## Pabpc5 (Poly(A)-binding protein, cytoplasmic 5), Mus musculus

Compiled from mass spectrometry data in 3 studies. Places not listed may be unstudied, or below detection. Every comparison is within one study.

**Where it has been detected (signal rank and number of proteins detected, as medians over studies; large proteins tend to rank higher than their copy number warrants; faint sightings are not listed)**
  tendon — no. 1200 of 2300 (1 study)

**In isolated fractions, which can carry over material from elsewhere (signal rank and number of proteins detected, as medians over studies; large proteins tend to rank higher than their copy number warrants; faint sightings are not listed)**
  striatum, synaptosomes — no. 1900 of 7800 (1 study)

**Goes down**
  extracellular vesicles from mouse macrophage cultures; Ba-EVs (periodontitis model) vs control EVs: 1.5× (n=3)